## E(Pc) Enhancer of polycomb-like protein in Drosophila melanogaster

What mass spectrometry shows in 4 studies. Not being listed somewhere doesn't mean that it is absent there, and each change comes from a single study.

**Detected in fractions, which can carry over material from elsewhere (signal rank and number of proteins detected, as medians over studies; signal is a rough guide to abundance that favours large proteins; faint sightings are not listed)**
* Kc167 cells, nucleus: no. 930 of 3600 (1 study)

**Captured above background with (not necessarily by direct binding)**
* H2A.Z-FlagHA pull-down vs control pull-down, in anti-FLAG pull-downs from Drosophila melanogaster ovaries: quantified only in H2A.Z bait (n=3)
* hangover-FLAG anti-FLAG IP vs untagged control anti-FLAG IP, in nuclear extracts of Drosophila S2 cells: 7.1x (n=3)
* hangover-GFP anti-GFP IP vs untagged control anti-GFP IP, in nuclear extracts of Drosophila S2 cells: quantified only in hangover-GFP IP (n=3)

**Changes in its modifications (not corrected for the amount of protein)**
* K750 SUMOylation (diGly remnant on lysine) (A0A0B4KEK1): 6xHis-SUMO-TR pull-down vs wild-type control pull-down, in ovaries of adult Drosophila melanogaster, Ni-affinity purified and K-GG enriched: quantified only in His-SUMO (n=3)